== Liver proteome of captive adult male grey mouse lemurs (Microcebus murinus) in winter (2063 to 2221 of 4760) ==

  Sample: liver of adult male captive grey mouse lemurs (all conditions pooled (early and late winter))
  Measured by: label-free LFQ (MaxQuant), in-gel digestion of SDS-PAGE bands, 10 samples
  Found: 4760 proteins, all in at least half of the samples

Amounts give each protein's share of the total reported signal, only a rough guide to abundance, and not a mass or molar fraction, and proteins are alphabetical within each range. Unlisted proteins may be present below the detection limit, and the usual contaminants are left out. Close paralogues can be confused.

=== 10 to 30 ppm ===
  ADP-ribosylation factor-like protein 6-interacting protein 1 (XP_012591498.1)
  ectonucleotide pyrophosphatase/phosphodiesterase family member 3 (XP_012592077.1)
  translation initiation factor eIF-2B subunit epsilon (XP_012592382.1)
  glycylpeptide N-tetradecanoyltransferase 2 isoform X2 (XP_012593417.1)
  cancer-related nucleoside-triphosphatase (XP_012593691.1)
  galectin-8 isoform X3 (XP_012593747.1)
  formimidoyltransferase-cyclodeaminase-like (XP_012594543.1)
  WD repeat-containing protein 61 (XP_012594870.1)
  electron transfer flavoprotein regulatory factor 1 isoform X2 (XP_012595014.1)
  CD59 glycoprotein isoform X1 (XP_012595339.1)
  rab3 GTPase-activating protein catalytic subunit isoform X3 (XP_012595562.1)
  fructose-bisphosphate aldolase C (XP_012596157.1)
  alpha-2-antiplasmin isoform X2 (XP_012596245.1)
  valine--tRNA ligase isoform X2 (XP_012596438.1)
  heat shock 70 kDa protein 1 (XP_012596592.2)
  iron-sulfur cluster assembly 2 homolog, mitochondrial isoform X1 (XP_012597473.1)
  translation initiation factor eIF-2B subunit beta (XP_012597591.1)
  epithelial splicing regulatory protein 2 isoform X2 (XP_012597785.1)
  enhancer of mRNA-decapping protein 4 isoform X4 (XP_012597916.1)
  NEDD8-activating enzyme E1 regulatory subunit (XP_012597925.1)
  polymerase I and transcript release factor (XP_012598661.1)
  signal transducer and activator of transcription 5B isoform X1 (XP_012598668.1)
  hemoglobin subunit alpha (XP_012598754.2)
  methionine-R-sulfoxide reductase B1 (XP_012599023.1)
  nmrA-like family domain-containing protein 1 (XP_012599226.1)
  NADH-cytochrome b5 reductase 1 (XP_012599822.1)
  guanine nucleotide exchange factor MSS4 (XP_012599827.1)
  importin-9 isoform X1 (XP_012599880.1)
  ras GTPase-activating protein-binding protein 2 isoform X6 (XP_012599957.1)
  WASH complex subunit FAM21C isoform X9 (XP_012600071.1)
  ferrochelatase, mitochondrial isoform X2 (XP_012600926.1)
  heat shock protein 105 kDa isoform X2 (XP_012601983.1)
  peptidyl-prolyl cis-trans isomerase-like 1 (XP_012602297.1)
  ubiquinol-cytochrome-c reductase complex assembly factor 2 (XP_012602299.1)
  mitochondrial ribosome-associated GTPase 1 isoform X1 (XP_012602432.1)
  protein kinase C alpha type isoform X2 (XP_012602718.1)
  nicotinamide N-methyltransferase (XP_012603473.1)
  delta(24)-sterol reductase (XP_012605130.1)
  glycine N-acyltransferase-like isoform X1 (XP_012605384.1)
  cordon-bleu protein-like 1 isoform X6 (XP_012605476.1)
  NFU1 iron-sulfur cluster scaffold homolog, mitochondrial (XP_012605647.1)
  epsin-1 isoform X5 (XP_012605689.1)
  PITH domain-containing protein 1 (XP_012605964.1)
  kynurenine 3-monooxygenase isoform X1 (XP_012606726.1)
  signal recognition particle 9 kDa protein (XP_012606733.1)
  syntaxin-binding protein 3 (XP_012607103.1)
  dual specificity protein phosphatase 23 (XP_012607841.1)
  C-reactive protein isoform X2 (XP_012607845.1)
  purine nucleoside phosphorylase isoform X2 (XP_012608314.1)
  secernin-3 isoform X1 (XP_012608847.1)
  DDRGK domain-containing protein 1 (XP_012610274.1)
  mitochondrial import receptor subunit TOM20 homolog (XP_012610878.1)
  XP_012611476.1
  eukaryotic initiation factor 4A-III (XP_012611742.1)
  serine/threonine-protein kinase OSR1 isoform X1 (XP_012611845.1)
  serine/threonine-protein kinase TAO3 isoform X1 (XP_012611931.1)
  N-acylneuraminate-9-phosphatase (XP_012612230.2)
  serine/threonine-protein phosphatase PP1-alpha catalytic subunit (XP_012613002.1)
  AH receptor-interacting protein isoform X1 (XP_012613102.1)
  kinectin isoform X6 (XP_012613405.1)
  cAMP-dependent protein kinase catalytic subunit alpha isoform X1 (XP_012613878.1)
  proteasome assembly chaperone 3 (XP_012614868.1)
  U2 small nuclear ribonucleoprotein B (XP_012614992.1)
  poly(U)-binding-splicing factor PUF60 isoform X6 (XP_012615604.1)
  vacuolar protein sorting-associated protein 28 homolog (XP_012615650.1)
  double-stranded RNA-binding protein Staufen homolog 1 isoform X2 (XP_012615794.1)
  interferon-induced helicase C domain-containing protein 1 (XP_012615843.1)
  peroxisomal biogenesis factor 5 isoform X1 (XP_012616124.1)
  ADP-ribosylation factor-like protein 8B (XP_012616614.2)
  apolipoprotein C-II (XP_012616821.1)
  serine/threonine-protein phosphatase 5 (XP_012616940.1)
  disco-interacting protein 2 homolog B isoform X2 (XP_012617582.1)
  transforming growth factor-beta-induced protein ig-h3 isoform X2 (XP_012617714.1)
  plastin-1 (XP_012617832.1)
  arpin isoform X3 (XP_012618778.1)
  prefoldin subunit 5 (XP_012619044.1)
  iron-sulfur cluster co-chaperone protein HscB, mitochondrial isoform X1 (XP_012619271.1)
  syntaxin-4 isoform X1 (XP_012619619.1)
  coronin-1A (XP_012619775.1)
  motile sperm domain-containing protein 1 (XP_012620255.1)
  protein PRRC2C isoform X13 (XP_012620606.1)
  small integral membrane protein 12 (XP_012620747.1)
  peflin isoform X2 (XP_012620919.1)
  selenide, water dikinase 1 (XP_012621166.1)
  ubiquitin-conjugating enzyme E2 variant 1 isoform X1 (XP_012621612.2)
  ubiquitin-like modifier-activating enzyme 5 (XP_012622325.1)
  acylglycerol kinase, mitochondrial isoform X1 (XP_012623485.1)
  dual specificity mitogen-activated protein kinase kinase 2 (XP_012624742.2)
  guanine nucleotide-binding protein subunit alpha-11 (XP_012624800.1)
  sideroflexin-2 isoform X2 (XP_012625597.1)
  WD40 repeat-containing protein SMU1 isoform X2 (XP_012625626.1)
  guanine nucleotide-binding protein G(s) subunit alpha isoform X3 (XP_012625890.1)
  stabilin-1 isoform X2 (XP_012626985.1)
  erythrocyte band 7 integral membrane protein (XP_012627190.1)
  serine/threonine-protein phosphatase 6 catalytic subunit (XP_012627350.1)
  peroxisomal coenzyme A diphosphatase NUDT7 (XP_012628000.1)
  kinesin light chain 4 isoform X1 (XP_012628605.1)
  non-syndromic hearing impairment protein 5 (XP_012628783.1)
  thy-1 membrane glycoprotein (XP_012628984.1)
  platelet-activating factor acetylhydrolase IB subunit beta isoform X2 (XP_012629129.1)
  thyroid receptor-interacting protein 11 (XP_012629371.1)
  dihydropyrimidinase-related protein 3 isoform X1 (XP_012629638.1)
  vesicle-associated membrane protein 8 (XP_012629738.1)
  pentatricopeptide repeat domain-containing protein 3, mitochondrial (XP_012629763.1)
  NAD-dependent protein deacetylase sirtuin-2 (XP_012630123.2)
  28S ribosomal protein S12, mitochondrial (XP_012630133.1)
  UPF0587 protein C1orf123 homolog isoform X1 (XP_012631739.1)
  39S ribosomal protein L20, mitochondrial (XP_012631874.1)
  protein RER1 (XP_012631929.1)
  crk-like protein (XP_012632131.1)
  fructosamine-3-kinase (XP_012632739.2)
  carbonic anhydrase 5A, mitochondrial-like, partial (XP_012633056.1)
  protein SCO1 homolog, mitochondrial isoform X1 (XP_012633135.1)
  complement component C6 isoform X1 (XP_012633232.1)
  5-AMP-activated protein kinase catalytic subunit alpha-1 isoform X1 (XP_012633240.1)
  fermitin family homolog 3 (XP_012633349.1)
  Sjoegren syndrome/scleroderma autoantigen 1 (XP_012633556.1)
  rho-related GTP-binding protein RhoC (XP_012633953.1)
  39S ribosomal protein L55, mitochondrial (XP_012634036.1)
  5(3)-deoxyribonucleotidase, cytosolic type (XP_012634222.1)
  tax1-binding protein 3 (XP_012634774.1)
  ubiquilin-1 isoform X2 (XP_012635281.1)
  D-tyrosyl-tRNA(Tyr) deacylase 1 (XP_012635451.1)
  disks large homolog 1 isoform X5 (XP_012635762.1)
  serine/threonine-protein kinase PAK 2 (XP_012635781.1)
  poly (XP_012635945.1)
  surfeit locus protein 4 (XP_012637464.2)
  huntingtin-interacting protein 1-related protein isoform X5 (XP_012637682.2)
  C-terminal-binding protein 1 isoform X4 (XP_012638835.1)
  glycophorin-A (XP_012639256.1)
  TIP41-like protein isoform X1 (XP_012639339.1)
  disheveled-associated activator of morphogenesis 1 isoform X2 (XP_012641111.1)
  39S ribosomal protein L30, mitochondrial isoform X1 (XP_012642474.1)
  ubiquitin-conjugating enzyme E2 H isoform X4 (XP_012644662.1)
  39S ribosomal protein L15, mitochondrial (XP_012644723.1)
  hepatocyte growth factor-regulated tyrosine kinase substrate (XP_012644897.1)
  39S ribosomal protein L4, mitochondrial (XP_012646122.1)
  vesicle-associated membrane protein 3 (XP_012646972.1)
  ufm1-specific protease 2 isoform X2 (XP_020135818.1)
  growth hormone-inducible transmembrane protein (XP_020136355.1)
  sialoadhesin isoform X3 (XP_020137486.1)
  probable ATP-dependent RNA helicase DDX46 (XP_020138002.1)
  translation initiation factor eIF-2B subunit alpha (XP_020138716.1)
  coatomer subunit epsilon, partial (XP_020139360.1)
  splicing factor U2AF 35 kDa subunit isoform X1 (XP_020140268.1)
  dehydrogenase/reductase SDR family member on chromosome X isoform X2 (XP_020140739.1)
  E3 ubiquitin-protein ligase UBR4 (XP_020141065.1)
  28S ribosomal protein S29, mitochondrial (XP_020141113.1)
  calmin isoform X4 (XP_020141211.1)
  RNA-binding protein with multiple splicing 2 isoform X2 (XP_020141606.1)
  unconventional myosin-Ie (XP_020141635.1)
  fibrillin-1 (XP_020141736.1)
  T-complex protein 1 subunit delta-like (XP_020141770.1)
  peroxisomal biogenesis factor 16 (XP_020142089.1)
  ubiquinone biosynthesis O-methyltransferase, mitochondrial isoform X1 (XP_020142651.1)
  protein OS-9 isoform X6 (XP_020143111.1)
  kynureninase (XP_020144108.1)
  tumor protein D52 (XP_020144286.1)
  golgin subfamily A member 2 isoform X4 (XP_020145091.1)